Zinc finger protein ZIC 3 (Zic3) in Mus musculus

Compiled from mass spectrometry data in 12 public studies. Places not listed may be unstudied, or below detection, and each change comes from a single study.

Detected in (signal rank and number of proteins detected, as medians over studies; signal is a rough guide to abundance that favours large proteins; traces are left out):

* embryonic stem cells  rank 3200 of 6800 (3 studies, 2100 to 4900)
* anterior presomitic mesoderm  rank 4600 of 7500 (1 study)
* posterior presomitic mesoderm  rank 4800 of 7400 (1 study)

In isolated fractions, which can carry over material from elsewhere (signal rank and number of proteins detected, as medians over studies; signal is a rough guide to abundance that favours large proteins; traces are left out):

* embryonic stem cells, chromatin  rank 1200 of 6100 (2 studies, 720 to 1700)
* embryonic stem cells, nucleus  rank 1300 of 4900 (2 studies, 890 to 1800)

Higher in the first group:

* 6 h of epiblast-like cell induction vs untreated, in mouse embryonic stem cells (E14TG2a) differentiated towards epiblast-like cells: 4.2x (n=4)
* 24 h of epiblast-like cell induction vs untreated, in mouse embryonic stem cells (E14TG2a) differentiated towards epiblast-like cells: 6x (n=4)
* 48 h of epiblast-like cell induction vs untreated, in mouse embryonic stem cells (E14TG2a) differentiated towards epiblast-like cells: 4.5x (n=4)
* 72 h of epiblast-like cell induction vs untreated, in mouse embryonic stem cells (E14TG2a) differentiated towards epiblast-like cells: 3.5x (n=4)
* epiblast-like cells (48 h differentiation) vs naive embryonic stem cells, both wild type, in epiblast-like cells differentiated for 48 h from mouse J1 embryonic stem cells vs naive mouse J1 embryonic stem cells cultured in 2i/LIF: 2.5x (n=3)

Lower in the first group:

* 2i + LIF medium vs serum + LIF medium, in chromatin purified by SPACE from 46C mouse embryonic stem cells: 3.7x (n=2)

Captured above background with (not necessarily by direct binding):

* anti-ESRRB IP vs control antibody IP, asynchronous cells, in control-antibody and anti-ESRRB chromatin immunoprecipitates from crosslinked mouse E14 embryonic stem cells: quantified only in Asyn ESRRB IP (n=3)

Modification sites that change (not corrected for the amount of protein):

* S203 phosphorylation (Q62521): 24 h of epiblast-like cell induction vs untreated, in mouse embryonic stem cells (E14TG2a) differentiated towards epiblast-like cells: 3.6x higher (n=4)